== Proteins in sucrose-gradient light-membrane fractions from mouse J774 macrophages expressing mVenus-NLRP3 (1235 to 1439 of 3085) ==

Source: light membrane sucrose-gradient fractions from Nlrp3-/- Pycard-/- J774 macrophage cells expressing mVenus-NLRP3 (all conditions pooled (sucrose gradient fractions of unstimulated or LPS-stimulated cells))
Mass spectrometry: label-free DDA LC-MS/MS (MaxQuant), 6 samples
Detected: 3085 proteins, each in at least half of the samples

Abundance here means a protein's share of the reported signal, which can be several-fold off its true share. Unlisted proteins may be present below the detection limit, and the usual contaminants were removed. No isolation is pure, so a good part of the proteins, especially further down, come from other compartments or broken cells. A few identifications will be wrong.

rank,gene,amount (ppm),found in,annotated in
1235,Yif1b,63,6/6,endoplasmic reticulum and Golgi
1236,mCherry,63,5/6,
1237,Slc25a4,63,5/6,mitochondrion and membrane
1238,Manba,63,6/6,lysosome
1239,Igsf8,63,6/6,cell membrane
1240,Lamtor3,63,6/6,late endosome membrane
1241,Sumf1,63,4/6,endoplasmic reticulum
1242,Sdf2,63,3/6,secreted
1243,Ccdc93,63,6/6,early endosome
1244,Wdr6,63,3/6,cytoplasm
1245,Fndc3b,63,4/6,membrane
1246,Fxyd5,63,6/6,cell membrane and basolateral cell membrane
1247,Gnai3,62,6/6,cytoplasm and cell membrane
1248,Ykt6,62,4/6,cytoplasm and cytosol
1249,Parp14,62,3/6,nucleus and cytoplasm
1250,Lrrc25,62,6/6,membrane and cytoplasm
1251,Htatip2,62,5/6,cytoplasm
1252,Apobec3,62,6/6,cytoplasm
1253,Slc2a1,62,6/6,cell membrane and photoreceptor inner segment
1254,Tars1,62,3/6,cytoplasm
1255,Raly,62,6/6,nucleus
1256,Lnpk,61,5/6,endoplasmic reticulum
1257,Fkbp15,61,5/6,cytoplasm and cell projection
1258,Nrp2,61,6/6,membrane
1259,Txnl1,61,4/6,cytoplasm and nucleus
1260,Prpf31,61,5/6,nucleus and cajal body
1261,Elp2,61,3/6,cytoplasm and nucleus
1262,Emg1,61,4/6,nucleus and nucleolus
1263,Tagln2,60,6/6,
1264,Hacd2,60,5/6,endoplasmic reticulum
1265,Myo18a,60,3/6,Golgi and cytoplasm
1266,Zc3h18,60,3/6,nucleus
1267,Mfge8,60,5/6,membrane and secreted
1268,Tpi1,60,6/6,cytoplasm
1269,Cnot3,60,4/6,nucleus and cytoplasm
1270,Mcm7,60,6/6,nucleus and chromosome
1271,Polr2b,60,3/6,nucleus
1272,Ormdl2,60,6/6,endoplasmic reticulum
1273,Bclaf1,59,6/6,cytoplasm and nucleus
1274,Dhrs3,59,6/6,membrane
1275,Rbm47,59,4/6,nucleus and cytoplasm
1276,Fcgr2,59,6/6,cell membrane and cytoplasm
1277,Vamp4,59,6/6,Golgi
1278,Ywhab,59,6/6,cytoplasm and melanosome
1279,Tnfaip8l2,58,6/6,cytoplasm and nucleus
1280,Tlr2,58,6/6,cell membrane and cytoplasmic vesicle
1281,Ncf4,58,6/6,cytoplasm and cytosol
1282,Nudt16l1,57,6/6,nucleus
1283,Ktn1,57,4/6,
1284,Ogfod3,57,3/6,membrane
1285,Ints4,57,3/6,nucleus and cytoplasm
1286,Epb41l2,57,6/6,cytoplasm and cytoskeleton
1287,Mgst3,57,3/6,mitochondrion
1288,Adam8,57,6/6,membrane
1289,Slc37a2,57,6/6,endoplasmic reticulum
1290,Nmi,57,6/6,cytoplasm and nucleus
1291,Sh3glb1,56,6/6,cytoplasm and Golgi
1292,Clec10a,56,5/6,membrane
1293,Ankrd17,56,3/6,cytoplasm and nucleus
1294,Smarcd2,56,6/6,nucleus
1295,Tmtc3,56,3/6,membrane and endoplasmic reticulum
1296,Plk1,56,3/6,nucleus and chromosome
1297,Guf1,56,3/6,mitochondrion
1298,Eloc,56,6/6,nucleus
1299,Them6,56,3/6,secreted
1300,Erlin2,56,3/6,endoplasmic reticulum
1301,Csf1r,55,5/6,cell membrane
1302,Ube2n,55,6/6,nucleus and cytoplasm
1303,Rcc1,55,5/6,nucleus and chromosome
1304,Poglut3,55,3/6,endoplasmic reticulum
1305,Pspc1,55,3/6,nucleus and nucleolus
1306,Mcm2,55,6/6,nucleus and chromosome
1307,Tlr9,55,6/6,endoplasmic reticulum and endosome
1308,Ddx20,55,5/6,cytoplasm and nucleus
1309,Lig1,55,6/6,nucleus
1310,Clasp2,55,6/6,cytoplasm and cytoskeleton
1311,Dock5,55,3/6,cytoplasm and cell membrane
1312,Cdv3,55,3/6,cytoplasm
1313,Cul2,55,4/6,nucleus
1314,Cnbp,55,4/6,nucleus and cytoplasm
1315,Ythdf1,54,3/6,cytoplasm and p-body
1316,Dsp,54,5/6,cell junction and desmosome
1317,Inf2,54,6/6,cytoplasm and perinuclear region
1318,Vps33a,54,6/6,cytoplasmic vesicle and late endosome membrane
1319,Pofut2,54,3/6,endoplasmic reticulum and Golgi
1320,Rragc/Rragd,54,6/6,cytoplasm and nucleus
1321,Ilvbl,54,3/6,endoplasmic reticulum
1322,Endod1,54,6/6,secreted
1323,Naglu,54,6/6,
1324,Prkar1a,54,6/6,cell membrane
1325,Nfkb2,54,6/6,nucleus and cytoplasm
1326,Tmx4,54,5/6,nucleus and endoplasmic reticulum
1327,Esyt1,54,6/6,endoplasmic reticulum and cell membrane
1328,Trpv2,54,6/6,cell membrane and cytoplasm
1329,Hells,53,6/6,nucleus
1330,Nop9,53,3/6,
1331,Tbl3,53,6/6,nucleus and nucleolus
1332,Galnt7,53,4/6,Golgi
1333,Vps18,53,6/6,late endosome membrane and lysosome
1334,Cnot10,53,6/6,cytoplasm and nucleus
1335,Coro1b,53,4/6,cytoplasm and cytoskeleton
1336,Pak2,53,6/6,cytoplasm and nucleus
1337,Snx6,53,6/6,early endosome membrane and cytoplasmic vesicle
1338,Mob1a/Mob1b,53,6/6,
1339,Cotl1,53,4/6,cytoplasm and cytoskeleton
1340,Gnpat,52,3/6,peroxisome
1341,Hnrnpul2,52,4/6,nucleus
1342,Pacc1,52,6/6,cell membrane
1343,Celf1,52,5/6,nucleus and cytoplasm
1344,Slc25a11,52,5/6,mitochondrion
1345,Dnajc8,52,3/6,nucleus
1346,Pnpla7,52,3/6,endoplasmic reticulum and lipid droplet
1347,Mapk1,52,6/6,cytoplasm and cytoskeleton
1348,Actl6a,51,6/6,nucleus
1349,Cdk6,51,6/6,cytoplasm and nucleus
1350,Tm9sf4,51,6/6,membrane and Golgi
1351,Glb1,51,6/6,lysosome
1352,Tkt,51,6/6,
1353,Atp6v1e1,51,6/6,apical cell membrane and cytoplasmic vesicle
1354,Slc4a7,51,6/6,
1355,Grb2,51,6/6,nucleus and cytoplasm
1356,Cst3,50,6/6,secreted
1357,Ctr9,50,3/6,nucleus
1358,Rab35,50,6/6,cell membrane and membrane
1359,Acad11,50,5/6,peroxisome and mitochondrion
1360,Slc6a6,50,6/6,cell membrane
1361,Hexim1,50,3/6,nucleus and cytoplasm
1362,Nip7,50,6/6,nucleus and nucleolus
1363,Mphosph10,50,5/6,nucleus and nucleolus
1364,Hk3,50,5/6,
1365,Stxbp2,50,6/6,
1366,Wls,50,3/6,Golgi and cytoplasmic vesicle membrane
1367,Samm50,50,4/6,mitochondrion and cytoplasm
1368,Rab32,50,6/6,mitochondrion and cytoplasmic vesicle
1369,Cul3,50,5/6,nucleus and Golgi
1370,Cept1,49,3/6,endoplasmic reticulum and nucleus
1371,Dcp1a,49,6/6,cytoplasm and p-body
1372,Polr2e,49,4/6,nucleus and nucleolus
1373,Eogt,49,3/6,endoplasmic reticulum
1374,Evi2b,49,6/6,membrane
1375,Ralgapb,49,3/6,
1376,Psmb3,49,3/6,cytoplasm and nucleus
1377,Bckdk,49,3/6,mitochondrion
1378,Polr2h,49,6/6,nucleus and nucleolus
1379,Ints5,48,5/6,nucleus and cytoplasm
1380,Gnas,48,6/6,cell membrane
1381,Ifitm2,48,6/6,cell membrane and lysosome
1382,Sec31a,48,6/6,cytoplasm and cytoplasmic vesicle
1383,Abi1,48,6/6,cytoplasm and nucleus
1384,Ddrgk1,48,3/6,endoplasmic reticulum
1385,Mif,48,5/6,secreted and cytoplasm
1386,Hspbp1,48,6/6,
1387,Vkorc1l1,48,3/6,endoplasmic reticulum
1388,Dtx3l,48,4/6,cytoplasm and nucleus
1389,Samd9l,48,3/6,early endosome and mitochondrion
1390,Fam3c,48,6/6,
1391,Snap23,48,6/6,cell membrane and synapse
1392,Ints7,48,5/6,nucleus and chromosome
1393,Slc25a17,47,3/6,cytoplasm and peroxisome
1394,Nup133,47,5/6,nucleus and nuclear pore complex
1395,Arhgdia,47,5/6,cytoplasm
1396,Ddx42,47,3/6,cytoplasm and nucleus
1397,Gstk1,47,3/6,mitochondrion
1398,Luzp1,47,3/6,cytoplasm and cytoskeleton
1399,Pid1,47,6/6,cytoplasm
1400,H6pd,47,3/6,endoplasmic reticulum
1401,Isy1,47,6/6,nucleus
1402,Stk4,47,6/6,cytoplasm and nucleus
1403,Ube2j1,46,3/6,endoplasmic reticulum
1404,Tomm40,46,4/6,mitochondrion
1405,Cds2,46,3/6,endoplasmic reticulum
1406,Ralb,46,6/6,cell membrane and midbody
1407,Seh1l,46,6/6,chromosome and centromere
1408,Csnk1a1,46,6/6,cytoplasm and cytoskeleton
1409,Tex264,46,3/6,endoplasmic reticulum and cytoplasmic vesicle
1410,Wdr48,46,3/6,nucleus and cytoplasm
1411,Sh3pxd2b,46,6/6,cytoplasm and cell projection
1412,Ptk2b,46,6/6,cytoplasm and perinuclear region
1413,Srsf9,46,3/6,nucleus
1414,Vkorc1,46,4/6,endoplasmic reticulum
1415,Znf830,46,3/6,nucleus and chromosome
1416,Stub1,46,6/6,cytoplasm and nucleus
1417,Wdr74,45,3/6,nucleus and nucleolus
1418,Toe1,45,3/6,nucleus and nucleolus
1419,Chd4,45,5/6,nucleus and cytoplasm
1420,Mpdu1,45,3/6,membrane
1421,Tet2,45,3/6,nucleus and chromosome
1422,Fth1,45,5/6,cytoplasm and cytoplasmic vesicle
1423,Mtor,45,6/6,lysosome and endoplasmic reticulum
1424,Tmem181a,45,6/6,
1425,Dhrs13,45,3/6,secreted
1426,Ppp1r8,45,4/6,nucleus
1427,Fip1l1,45,3/6,nucleus
1428,Snx17,45,6/6,cytoplasm and early endosome
1429,Psme2,45,5/6,
1430,Dynlrb1,45,3/6,cytoplasm and cytoskeleton
1431,Hbs1l,45,3/6,cytoplasm
1432,Mcm4,45,6/6,nucleus and chromosome
1433,Rpap3,44,5/6,
1434,Dgkz,44,6/6,nucleus and cytoplasm
1435,Syvn1,44,3/6,endoplasmic reticulum
1436,Gnaq,44,6/6,cell membrane and Golgi
1437,Naf1,44,3/6,cytoplasm and nucleus
1438,Hip1,44,6/6,cytoplasm and nucleus
1439,Vrk2,44,3/6,cytoplasm and endoplasmic reticulum